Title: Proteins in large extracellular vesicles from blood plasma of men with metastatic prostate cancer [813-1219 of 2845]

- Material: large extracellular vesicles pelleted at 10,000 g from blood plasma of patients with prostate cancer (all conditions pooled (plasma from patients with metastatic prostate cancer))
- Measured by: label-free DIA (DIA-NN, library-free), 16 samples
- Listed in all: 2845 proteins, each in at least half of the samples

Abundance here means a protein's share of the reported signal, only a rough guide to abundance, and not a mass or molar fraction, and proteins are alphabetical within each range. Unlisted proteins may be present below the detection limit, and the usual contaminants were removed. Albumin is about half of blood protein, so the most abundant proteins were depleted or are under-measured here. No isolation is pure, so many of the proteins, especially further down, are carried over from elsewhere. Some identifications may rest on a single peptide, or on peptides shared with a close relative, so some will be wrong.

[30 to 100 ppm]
gene name	accession	known location
ABCB6	Q9NP58	cell membrane and mitochondrion
ABCB7	O75027	mitochondrion
ABCC1	P33527	cell membrane and basolateral cell membrane
ABCD3	P28288	peroxisome
ABI1	Q8IZP0	cytoplasm and nucleus
ACAA1	P09110	peroxisome
ACAD9	Q9H845	mitochondrion
ACADS	P16219	mitochondrion
ACLY	P53396	cytoplasm and cytosol
ACOT2/ACOT1	P49753	mitochondrion
ACOT8	O14734	peroxisome
ACP2	P11117	lysosome
ACSL1/ACSL5	P33121	mitochondrion and peroxisome
ACSL3	O95573	mitochondrion and peroxisome
ACSL4/ACSL3	O60488	mitochondrion and peroxisome
ACSL6/ACSL5	Q9UKU0	mitochondrion and peroxisome
ADAM9	Q13443	cell membrane and secreted
ADAMDEC1	O15204	secreted
ADH5	P11766	cytoplasm
ADSL	P30566	
AFG3L2	Q9Y4W6	mitochondrion
AFM	P43652	secreted
AGK	Q53H12	mitochondrion
AGPAT2	O15120	endoplasmic reticulum
AGPAT3	Q9NRZ7	endoplasmic reticulum and nucleus
AGT	P01019	secreted
AIG1	Q9NVV5	cell membrane
ALAD	P13716	cytoplasm and cytosol
ALDH1L1	O75891	cytoplasm and cytosol
ALDH6A1	Q02252	mitochondrion
ALDH9A1	P49189	cytoplasm and cytosol
ALG10	Q5BKT4	endoplasmic reticulum
ALG11	Q2TAA5	endoplasmic reticulum
ALG5	Q9Y673	endoplasmic reticulum
AMPD2	Q01433	
ANGPT1	Q15389	secreted
ANK2/ANK3	Q01484	cytoplasm and cytoskeleton
ANO10	Q9NW15	cell membrane
ANXA11	P50995	cytoplasm and melanosome
ANXA7	P20073	
AP1G1	O43747	Golgi and cytoplasmic vesicle
AP1S2	P56377	Golgi and cytoplasmic vesicle membrane
AP2A1	O95782	cell membrane and membrane
AP2A2/AP2A1	O94973	cell membrane and membrane
APEH	P13798	cytoplasm
APOA4	P06727	secreted
APOC3	P02656	secreted
APRT	P07741	cytoplasm
ARAP1	Q96P48	cytoplasm and Golgi
ARHGAP1	Q07960	cytoplasm
ARHGAP45	Q92619	cytoplasm and cell projection
ARHGDIA	P52565	cytoplasm
ARPC5L	Q9BPX5	cytoplasm and cytoskeleton
ARRB1	P49407	cytoplasm and nucleus
ASAH1	Q13510	lysosome and secreted
ATAD3A	Q9NVI7	mitochondrion
ATP13A1	Q9HD20	endoplasmic reticulum
ATP6AP1	Q15904	endoplasmic reticulum and cytoplasmic vesicle
ATP6V0C	P27449	cytoplasmic vesicle and clathrin-coated vesicle membrane
ATP6V0D1	P61421	membrane and lysosome
ATP6V1A	P38606	cytoplasm and cytosol
ATP6V1B2	P21281	apical cell membrane and melanosome
BAX	Q07812	mitochondrion and cytoplasm
BCAT2	O15382	mitochondrion
BDH1	Q02338	mitochondrion
BTK	Q06187	cytoplasm and cell membrane
C1QB	P02746	secreted and cell surface
C1R	P00736	secreted and cell surface
C1S	P09871	secreted and cell surface
C2CD2L	O14523	endoplasmic reticulum and cell membrane
C5	P01031	secreted and target cell membrane
C8A	P07357	secreted and target cell membrane
C8G	P07360	secreted and target cell membrane
CA2	P00918	cytoplasm and cell membrane
CAD	P27708	cytoplasm and nucleus
CALCOCO1	Q9P1Z2	cytoplasm and nucleus
CALHM5	Q8N5C1	membrane
CALU	O43852	endoplasmic reticulum and Golgi
CARS2	Q9HA77	mitochondrion
CASS4	Q9NQ75	cytoplasm and cytoskeleton
CCDC47	Q96A33	endoplasmic reticulum and rough endoplasmic reticulum membrane
CCN2	P29279	secreted and extracellular space
CCT2	P78371	cytoplasm
CCT4	P50991	cytoplasm and melanosome
CCT6A	P40227	cytoplasm
CCT7	Q99832	cytoplasm
CCT8	P50990	cytoplasm and cytoskeleton
CD40LG	P29965	cell membrane and cell surface
CD58	P19256	cell membrane
CD68	P34810	cell membrane and endosome membrane
CDIPT	O14735	endoplasmic reticulum and cell membrane
CHMP4B	Q9H444	cytoplasm and cytosol
CHP1	Q99653	nucleus and cytoplasm
CLCN3	P51790	early endosome membrane and late endosome membrane
CLCN4	P51793	early endosome membrane and late endosome membrane
CLDN5	O00501	cell junction and tight junction
CLPP	Q16740	mitochondrion
CLTB	P09497	cytoplasmic vesicle membrane and membrane
CMIP	Q8IY22	nucleus and cytoplasm
CMPK1	P30085	nucleus and cytoplasm
CMTM3	Q96MX0	membrane
CNP	P09543	membrane and melanosome
COMTD1	Q86VU5	membrane
COPB1	P53618	cytoplasm and Golgi
COPB2	P35606	cytoplasm and cytosol
CORO1B	Q9BR76	cytoplasm and cytoskeleton
COX5A	P20674	mitochondrion
COX7A2L	O14548	mitochondrion
CPT2	P23786	mitochondrion
CRAT	P43155	endoplasmic reticulum and peroxisome
CRKL	P46109	
CRTAP	O75718	secreted and extracellular space
CSK	P41240	cytoplasm and cell membrane
CTPS2	Q9NRF8	
CTSW	P56202	endoplasmic reticulum
CTTN	Q14247	cytoplasm and cytoskeleton
CYBC1	Q9BQA9	endoplasmic reticulum
DAGLB	Q8NCG7	cell membrane
DARS2	Q6PI48	mitochondrion
DBT	P11182	mitochondrion
DCTN2	Q13561	cytoplasm and cytoskeleton
DHRS4	Q9BTZ2	peroxisome and nucleus
DHRS7B	Q6IAN0	endoplasmic reticulum
DLGAP4	Q9Y2H0	membrane
DNAJA2	O60884	membrane
DNAJC11	Q9NVH1	mitochondrion
DNAJC3	Q13217	endoplasmic reticulum
DNM2/DNM1	P50570	cytoplasm and cytoskeleton
DOK2	O60496	
DOK3	Q7L591	cytoplasm and cell membrane
DOLPP1	Q86YN1	endoplasmic reticulum
DPP7	Q9UHL4	lysosome and cytoplasmic vesicle
DPY19L1	Q2PZI1	endoplasmic reticulum
DTYMK	P23919	
DYNLL1	P63167	cytoplasm and cytoskeleton
EBP	Q15125	endoplasmic reticulum and nucleus
ECM1	Q16610	secreted and extracellular space
EEF1A1/EEF1A1P5	P68104	cytoplasm and nucleus
EEF1B2/EEF1D	P24534	
EFEMP1	Q12805	secreted and extracellular space
EFR3A	Q14156	cell membrane and cytoplasm
EIF5A	P63241	cytoplasm and nucleus
ELMOD2	Q8IZ81	
ELOVL7	A1L3X0	endoplasmic reticulum
EMC2	Q15006	endoplasmic reticulum
EMC3	Q9P0I2	endoplasmic reticulum
EMC7	Q9NPA0	endoplasmic reticulum
EMC8	O43402	endoplasmic reticulum
ENO2	P09104	cytoplasm and cell membrane
ENPP4	Q9Y6X5	cell membrane
ERLIN1/ERLIN2	O75477	endoplasmic reticulum
ERMP1	Q7Z2K6	endoplasmic reticulum
EXOC8	Q8IYI6	cytoplasm and perinuclear region
FAF2	Q96CS3	cytoplasm and lipid droplet
FAM234A	Q9H0X4	membrane
FASN	P49327	cytoplasm and melanosome
FDXR	P22570	mitochondrion
FECH	P22830	mitochondrion
FGFR1OP2	Q9NVK5	cytoplasm
FHL1	Q13642	cytoplasm and nucleus
FIS1	Q9Y3D6	mitochondrion and peroxisome
FKBP1A	P62942	cytoplasm and cytosol
FKBP2	P26885	endoplasmic reticulum
FKBP8	Q14318	mitochondrion
FN3K	Q9H479	
FYB1	O15117	cytoplasm and nucleus
G6PD	P11413	cytoplasm and cytosol
GARS1	P41250	cytoplasm and cell projection
GATM	P50440	mitochondrion and cytoplasm
GCDH	Q92947	mitochondrion
GDI1/GDI2	P31150	cytoplasm and Golgi
GGH	Q92820	secreted and extracellular space
GGT1	P19440	cell membrane
GK	P32189	mitochondrion and nucleus
GNAI1	P63096	nucleus and cytoplasm
GPI	P06744	cytoplasm and secreted
GPX3	P22352	secreted
GRB2	P62993	nucleus and cytoplasm
GTPBP2	Q9BX10	
GUSB	P08236	lysosome
GYG1	P46976	cytoplasm and nucleus
H2AC4/H2AC11/H2AC7/…	P04908	nucleus and chromosome
H2BC12/H2BC11/H2BC17/…	O60814	nucleus and chromosome
HDHD3	Q9BSH5	
HECTD3	Q5T447	cytoplasm and perinuclear region
HIGD1A	Q9Y241	mitochondrion
HINT2	Q9BX68	mitochondrion
HLA-F	P30511	cell membrane and early endosome membrane
HPRT1	P00492	cytoplasm
HSD17B11	Q8NBQ5	endoplasmic reticulum and lipid droplet
HTATIP2	Q9BUP3	cytoplasm
IGHV2-70D	A0A0C4DH43	secreted and cell membrane
IGHV3-49	A0A0A0MS15	secreted and cell membrane
IGHV3-7	P01780	secreted and cell membrane
IGHV5-51	A0A0C4DH38	secreted and cell membrane
IGKV1-8	A0A0C4DH67	secreted and cell membrane
IGKV3D-15	A0A087WSY6	secreted and cell membrane
IGLV3-21	P80748	secreted and cell membrane
IGLV7-46/IGLV7-43	A0A075B6I9	secreted and cell membrane
IL6ST	P40189	cell membrane and secreted
INPP5B	P32019	cytoplasm and cytosol
IPO5	O00410	cytoplasm and nucleus
IQGAP1/IQGAP2	P46940	cell membrane and nucleus
IRAG2	Q12912	cytoplasm and endoplasmic reticulum
ITGAV	P06756	cell membrane and cell junction
ITPR3/ITPR1	Q14573	endoplasmic reticulum and cytoplasmic vesicle
JAGN1	Q8N5M9	endoplasmic reticulum
KCNK6	Q9Y257	late endosome membrane and lysosome
KGD4	P82909	mitochondrion
KLKB1	P03952	secreted
KPNB1	Q14974	cytoplasm and nucleus
LAMTOR2	Q9Y2Q5	late endosome membrane and lysosome
LAMTOR3	Q9UHA4	late endosome membrane
LAMTOR4	Q0VGL1	lysosome
LAP3	P28838	cytoplasm
LBP	P18428	secreted and cytoplasmic granule membrane
LGALS3BP	Q08380	secreted and extracellular space
LGALSL	Q3ZCW2	
LNPK	Q9C0E8	endoplasmic reticulum
LONP1	P36776	mitochondrion
LPA	P08519	
LRCH4	O75427	cell membrane
LRPPRC	P42704	mitochondrion and nucleus
LRRC32	Q14392	cell membrane and cell surface
LRRC8D	Q7L1W4	cell membrane and endoplasmic reticulum
LRRFIP2	Q9Y608	
LTC4S	Q16873	nucleus and endoplasmic reticulum
LYPLAL1	Q5VWZ2	cytoplasm and cytosol
LYZ	P61626	secreted
MAN2A1	Q16706	Golgi
MAN2A2	P49641	Golgi
MANF	P55145	secreted and endoplasmic reticulum
MAP3K5	Q99683	cytoplasm and endoplasmic reticulum
MAPK1	P28482	cytoplasm and cytoskeleton
MAPRE2	Q15555	cytoplasm and cytoskeleton
MBLAC2	Q68D91	endoplasmic reticulum and cell membrane
MBOAT2	Q6ZWT7	endoplasmic reticulum
MCCC2	Q9HCC0	mitochondrion
MDH1	P40925	cytoplasm and cytosol
MFN2	O95140	mitochondrion
MICU1	Q9BPX6	mitochondrion
MIF	P14174	secreted and cytoplasm
MOB4	Q9Y3A3	cytoplasm and perinuclear region
MPC2	O95563	mitochondrion
MPDU1	O75352	membrane
MPL	P40238	cell membrane and Golgi
MPV17	P39210	mitochondrion
MT-ATP8	P03928	mitochondrion
MTCH1	Q9NZJ7	mitochondrion
MTHFD1	P11586	cytoplasm
MTX2	O75431	mitochondrion
MVP	Q14764	cytoplasm and nucleus
MYL1/MYL3	P05976	
MYLK	Q15746	cytoplasm and cell projection
MYO5A	Q9Y4I1	
NAPG	Q99747	membrane and Golgi
NBEAL2	Q6ZNJ1	endoplasmic reticulum
NCLN	Q969V3	endoplasmic reticulum
NCSTN	Q92542	membrane and cytoplasmic vesicle membrane
NDUFA11	Q86Y39	mitochondrion
NDUFA6	P56556	mitochondrion
NDUFA7	O95182	mitochondrion
NDUFB3	O43676	mitochondrion
NDUFB6	O95139	mitochondrion
NDUFB7	P17568	mitochondrion
NDUFC2	O95298	mitochondrion
NDUFS2	O75306	mitochondrion
NDUFS4	O43181	mitochondrion
NDUFS6	O75380	mitochondrion
NDUFS7	O75251	mitochondrion
NDUFS8	O00217	mitochondrion
NECTIN2	Q92692	cell membrane
NOMO1	Q15155	endoplasmic reticulum
NSF	P46459	cytoplasm
NT5C2	P49902	cytoplasm and cytosol
OSBPL8	Q9BZF1	endoplasmic reticulum and nucleus
P2RY12	Q9H244	cell membrane
PAICS	P22234	
PANX1	Q96RD7	cell membrane and endoplasmic reticulum
PCCB	P05166	mitochondrion
PCMT1	P22061	cytoplasm and cytosol
PDE5A	O76074	
PDK3	Q15120	mitochondrion
PGAM5	Q96HS1	mitochondrion
PGD	P52209	cytoplasm
PGLYRP2	Q96PD5	secreted and membrane
PIP4K2A	P48426	cell membrane and nucleus
PKHD1L1	Q86WI1	membrane and cell projection
PLA2G4A	P47712	cytoplasm and Golgi
PLXNA4	Q9HCM2	cell membrane
PLXNB2	O15031	cell membrane
PON1	P27169	secreted and extracellular space
PPP1CB	P62140	cytoplasm and nucleus
PPP2R1A	P30153	cytoplasm and nucleus
PRKAA1	Q13131	cytoplasm and nucleus
PRPS1	P60891	
PSMA1	P25786	cytoplasm and nucleus
PSMA4	P25789	cytoplasm and nucleus
PSMA6	P60900	cytoplasm and nucleus
PSMA7	O14818	cytoplasm and nucleus
PSMB1	P20618	cytoplasm and nucleus
PSMB2	P49721	cytoplasm and nucleus
PSMC1	P62191	cytoplasm and nucleus
PSME1	Q06323	
PTDSS2	Q9BVG9	endoplasmic reticulum
PTGR3	Q8N4Q0	peroxisome
PTPN1	P18031	endoplasmic reticulum
PTPN6	P29350	cytoplasm and nucleus
PYCR2	Q96C36	cytoplasm and mitochondrion
PYGB	P11216	
QSOX1	O00391	Golgi and secreted
RAB31/RAB22A	Q13636	Golgi and early endosome
RAN	P62826	nucleus and cytoplasm
RARRES2	Q99969	secreted
RBP4	P02753	secreted
RDH14	Q9HBH5	
RENBP	P51606	
RETREG3	Q86VR2	endoplasmic reticulum
RGL2	O15211	
RGS18	Q9NS28	cytoplasm
RGS19	P49795	membrane
RHBDD1	Q8TEB9	endoplasmic reticulum and mitochondrion
RHCE/RHD	P18577	membrane
RHOF	Q9HBH0	cell membrane and cytoplasm
RHOT2	Q8IXI1	mitochondrion
RIPOR3	Q96MK2	
RNASEH2A	O75792	nucleus
RNH1	P13489	cytoplasm and nucleus
RP2	O75695	cell membrane and cell projection
RPIA	P49247	
RUFY1	Q96T51	early endosome membrane
RUVBL1	Q9Y265	nucleus and nucleoplasm
RUVBL2	Q9Y230	nucleus and nucleoplasm
SAA4	P35542	secreted
SCAMP4	Q969E2	membrane
SCFD1	Q8WVM8	cytoplasm and endoplasmic reticulum
SEC61A1	P61619	endoplasmic reticulum
SELENOF	O60613	endoplasmic reticulum
SELENOI	Q9C0D9	endoplasmic reticulum
SEPTIN11	Q9NVA2	cytoplasm and cytoskeleton
SEPTIN4	O43236	cytoplasm and cell projection
SERINC3	Q13530	cell membrane and Golgi
SERPINF2	P08697	secreted
SH3BGRL2	Q9UJC5	nucleus
SHMT1/SHMT2	P34896	cytoplasm
SLC16A3	O15427	cell membrane and basolateral cell membrane
SLC35E1	Q96K37	membrane
SLC37A1	P57057	endoplasmic reticulum
SLC6A4	P31645	cell membrane and endomembrane system
SLIRP	Q9GZT3	mitochondrion and nucleus
SNAP29	O95721	cytoplasm and Golgi
SND1	Q7KZF4	cytoplasm and nucleus
SOD1	P00441	cytoplasm and nucleus
SPTBN1	Q01082	cytoplasm and cytoskeleton
ST13	P50502	cytoplasm
STARD3NL	O95772	late endosome membrane
STAT3	P40763	cytoplasm and nucleus
STING1	Q86WV6	endoplasmic reticulum and cytoplasm
STIP1	P31948	cytoplasm and nucleus
STK26/STK24	Q9P289	cytoplasm and Golgi
STRN3	Q13033	cytoplasm and membrane
SULT1A1	P50225	cytoplasm
SURF1	Q15526	mitochondrion
TALDO1	P37837	nucleus and cytoplasm
TAOK3	Q9H2K8	cytoplasm and cell membrane
TAPT1	Q6NXT6	cytoplasm and cytoskeleton
TBXA2R	P21731	cell membrane
TC2N	Q8N9U0	nucleus
TCP1	P17987	cytoplasm and cytosol
TFAM	Q00059	mitochondrion
TFPI	P10646	secreted and microsome membrane
TFRC	P02786	cell membrane and melanosome
TIMM44	O43615	mitochondrion
TIMM50	Q3ZCQ8	mitochondrion and nucleus
TM9SF4	Q92544	membrane and Golgi
TMCO1	Q9UM00	endoplasmic reticulum and Golgi
TMED1	Q13445	cell membrane and endoplasmic reticulum
TMEM11	P17152	mitochondrion
TMEM123	Q8N131	membrane
TMEM150C	B9EJG8	cell membrane and lysosome
TMEM41A	Q96HV5	membrane
TMX4	Q9H1E5	nucleus and endoplasmic reticulum
TNIK	Q9UKE5	nucleus and cytoplasm
TOMM40	O96008	mitochondrion
TPP2	P29144	cytoplasm and nucleus
TRAM1	Q15629	endoplasmic reticulum
TRPC6	Q9Y210	cell membrane
TSPAN14	Q8NG11	cell membrane
TSPAN15	O95858	cell membrane and late endosome membrane
TTYH3	Q9C0H2	cell membrane
TUBB6	Q9BUF5	cytoplasm and cytoskeleton
TWF2	Q6IBS0	cytoplasm and cytoskeleton
TXNL1	O43396	cytoplasm and nucleus
UBA1	P22314	cytoplasm and mitochondrion
UBASH3A	P57075	cytoplasm and nucleus
UQCRQ	O14949	mitochondrion
USP14	P54578	cytoplasm and cell membrane
UXS1	Q8NBZ7	Golgi
VAMP8	Q9BV40	lysosome and early endosome membrane
VKORC1L1	Q8N0U8	endoplasmic reticulum
VPS13A	Q96RL7	mitochondrion and endoplasmic reticulum
VPS13C	Q709C8	mitochondrion and lipid droplet
VPS39	Q96JC1	cytoplasm and lysosome
VSIR	Q9H7M9	cell membrane
VTA1	Q9NP79	cytoplasm and endosome membrane
WASF2	Q9Y6W5	cytoplasm and cytoskeleton
WDR44	Q5JSH3	cytoplasm and cytosol